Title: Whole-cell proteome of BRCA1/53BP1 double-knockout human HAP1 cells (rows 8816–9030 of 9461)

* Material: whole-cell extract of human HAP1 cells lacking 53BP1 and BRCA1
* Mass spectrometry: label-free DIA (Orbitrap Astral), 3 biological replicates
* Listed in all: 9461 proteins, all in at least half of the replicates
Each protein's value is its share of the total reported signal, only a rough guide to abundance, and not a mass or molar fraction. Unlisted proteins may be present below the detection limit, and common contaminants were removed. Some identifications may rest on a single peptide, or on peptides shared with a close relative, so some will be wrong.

SNX10: 0.3 ppm; A4GALT: 0.3 ppm, found in 2 of 3; ZXDB/ZXDA: 0.3 ppm; POLM: 0.29 ppm; CAPN10: 0.29 ppm; MCOLN1: 0.29 ppm; COL4A4/COL21A1: 0.29 ppm; BCLAF3: 0.29 ppm; FOSL1: 0.29 ppm; BRME1: 0.29 ppm; AHI1: 0.29 ppm; MAGEF1: 0.29 ppm; CERK: 0.29 ppm; COA8: 0.28 ppm, found in 2 of 3; RTN4RL2: 0.28 ppm; NR3C2: 0.28 ppm; CCHCR1: 0.28 ppm; BEND7: 0.28 ppm; TNIP2: 0.28 ppm; ZNF564: 0.28 ppm; LZTS3: 0.28 ppm; SMIM10: 0.28 ppm; ARHGEF10L: 0.28 ppm; MAP3K3: 0.28 ppm; CMC2: 0.28 ppm; EML5/EML6: 0.28 ppm; KIAA0232: 0.28 ppm; PDE1B: 0.28 ppm; TAF1A: 0.28 ppm; MAGI2: 0.27 ppm.
NMI: 0.27 ppm; NEXMIF: 0.27 ppm; ERFE: 0.27 ppm; TMEM39A: 0.27 ppm; PPRC1: 0.27 ppm; HS6ST2: 0.27 ppm; BNC2: 0.27 ppm, found in 2 of 3; MARVELD3: 0.27 ppm; SLC9A8: 0.27 ppm; GAREM1: 0.27 ppm, found in 2 of 3; NEB: 0.27 ppm; KCNK2: 0.27 ppm; TRIML2: 0.27 ppm; NALF2: 0.27 ppm; PRICKLE1: 0.27 ppm; SP4: 0.27 ppm; SLC11A2: 0.27 ppm; DTWD1: 0.26 ppm; SCAMP5: 0.26 ppm, found in 2 of 3; SLC16A7: 0.26 ppm; PKNOX2: 0.26 ppm; FRY: 0.26 ppm; JAK2: 0.26 ppm; RBAK: 0.26 ppm; SIRT7: 0.26 ppm; ZNF672: 0.26 ppm; ANGPTL2: 0.26 ppm; IRF7: 0.26 ppm, found in 2 of 3; ZSWIM6: 0.26 ppm; COL19A1: 0.26 ppm.
PDE7A: 0.26 ppm; JCHAIN: 0.25 ppm; ADCK5: 0.25 ppm, found in 2 of 3; ADIPOR2: 0.25 ppm; CLMN: 0.25 ppm; BORCS7: 0.25 ppm, found in 2 of 3; UQCC4: 0.25 ppm; SIDT2: 0.25 ppm, found in 2 of 3; L1CAM: 0.25 ppm; PLLP: 0.25 ppm; ENTPD7: 0.25 ppm, found in 2 of 3; RIMKLA: 0.25 ppm; RPS10P5: 0.25 ppm, found in 2 of 3; ZNF652: 0.25 ppm; MBD6: 0.25 ppm; RAB5IF: 0.25 ppm; MAP3K11: 0.25 ppm; CCNF: 0.24 ppm; ZNF395: 0.24 ppm; CEP164: 0.24 ppm; ZNF141/ZNF718/ZNF519: 0.24 ppm, found in 2 of 3; TRAK2: 0.24 ppm; AMIGO1: 0.24 ppm; TEDC2: 0.24 ppm; CHCHD5: 0.24 ppm; MYPOP: 0.24 ppm, found in 2 of 3; SFRP1: 0.24 ppm, found in 2 of 3; CDT1: 0.24 ppm; MED10: 0.24 ppm; EXT1: 0.24 ppm.
ZNF483: 0.24 ppm, found in 2 of 3; TTC39B: 0.24 ppm; NFIA: 0.24 ppm; MFSD14B: 0.24 ppm; LIPT1: 0.23 ppm; SYP: 0.23 ppm, found in 2 of 3; RGPD1/RGPD2: 0.23 ppm, found in 2 of 3; CDH3: 0.23 ppm; C1orf216: 0.23 ppm; MMP16: 0.23 ppm; TMEM208: 0.23 ppm; TMEM17: 0.23 ppm, found in 2 of 3; FUT1: 0.23 ppm; PLEKHM1: 0.23 ppm; FAHD2B: 0.23 ppm; GAREM2: 0.23 ppm; DLX3: 0.22 ppm; DEF8: 0.22 ppm; HSD17B6: 0.22 ppm, found in 2 of 3; FBXL17: 0.22 ppm; TMEM132A: 0.22 ppm; RUBCN: 0.22 ppm; MPV17L: 0.22 ppm, found in 2 of 3; C16orf86: 0.22 ppm; KLHL20: 0.22 ppm; IL1RAPL1: 0.22 ppm; CHKB: 0.22 ppm; GPR137B: 0.22 ppm, found in 2 of 3; ZNF689: 0.22 ppm; ATG4D: 0.22 ppm.
BBS9: 0.22 ppm; RIT1: 0.22 ppm; ZNF518B: 0.22 ppm; MARCHF7: 0.22 ppm; TRIM7: 0.22 ppm; PIDD1: 0.22 ppm; CLN3: 0.21 ppm; YJU2B: 0.21 ppm; ZNF680: 0.21 ppm, found in 2 of 3; TTC39A: 0.21 ppm, found in 2 of 3; RASGRP2: 0.21 ppm; TMEM178B: 0.21 ppm; MTERF2: 0.21 ppm; GRB14: 0.21 ppm; FGD3: 0.21 ppm; NKX2-4: 0.21 ppm; RTKN2: 0.21 ppm; SPATA2L: 0.21 ppm; RBM18: 0.21 ppm; ATXN7L1: 0.21 ppm, found in 2 of 3; PPP1R14C: 0.21 ppm; IGSF1: 0.21 ppm; BICRAL: 0.21 ppm; TRHDE: 0.21 ppm; CEP63: 0.21 ppm; C3: 0.21 ppm; FAM210B: 0.2 ppm; LRIG3: 0.2 ppm; EPHX4: 0.2 ppm, found in 2 of 3; MLIP: 0.2 ppm.
INAFM2: 0.2 ppm; TPK1: 0.2 ppm, found in 2 of 3; STN1: 0.2 ppm, found in 2 of 3; GPR155: 0.2 ppm; NDST2: 0.2 ppm; PACRGL: 0.2 ppm; CNNM1: 0.2 ppm, found in 2 of 3; JMJD8: 0.2 ppm, found in 2 of 3; NUDT7: 0.2 ppm; PLAGL2: 0.2 ppm; TSPYL4: 0.2 ppm; KIAA0753: 0.2 ppm; ZFYVE21: 0.2 ppm; PGAP6: 0.2 ppm; ZNF302: 0.19 ppm; ATXN7L3: 0.19 ppm; HEMK1: 0.19 ppm; PYROXD2: 0.19 ppm; ALG10: 0.19 ppm; TEC: 0.19 ppm; ELAPOR2: 0.19 ppm, found in 2 of 3; MIIP: 0.19 ppm; TFDP2: 0.19 ppm; IFI27L2: 0.19 ppm; FBXL4: 0.19 ppm; C19orf25: 0.19 ppm; PET117: 0.19 ppm; RTL10: 0.19 ppm; C14orf93: 0.19 ppm; C16orf87: 0.19 ppm.
SLC35B3: 0.19 ppm; ETNK2: 0.19 ppm; CFLAR: 0.18 ppm; SLC4A8: 0.18 ppm; LRATD2: 0.18 ppm; PRMT2: 0.18 ppm; SERPINI1: 0.18 ppm; TMEM127: 0.18 ppm, found in 2 of 3; S100A4: 0.18 ppm; LAMA4: 0.18 ppm; MXI1: 0.18 ppm; ABCA1: 0.18 ppm; ZXDC: 0.18 ppm; NFKBIL1: 0.18 ppm; APOBEC3B: 0.18 ppm; DNAJB9: 0.18 ppm; KCTD21: 0.18 ppm; ZNF853: 0.18 ppm; FZD3: 0.18 ppm; ZNF791: 0.18 ppm; BACH1: 0.18 ppm; NR1H2/NR1H3: 0.18 ppm; MICU3: 0.18 ppm; ZNF91/ZNF107: 0.18 ppm, found in 2 of 3; CRY2: 0.18 ppm, found in 2 of 3; DCLRE1B: 0.17 ppm; ZNF114: 0.17 ppm; PIK3R3: 0.17 ppm, found in 2 of 3; DENND5B: 0.17 ppm, found in 2 of 3; KCNH2: 0.17 ppm, found in 2 of 3.
TBXA2R: 0.17 ppm, found in 2 of 3; NAA80: 0.17 ppm; SEMA4B: 0.17 ppm; TBX2: 0.17 ppm; GALNT18: 0.17 ppm, found in 2 of 3.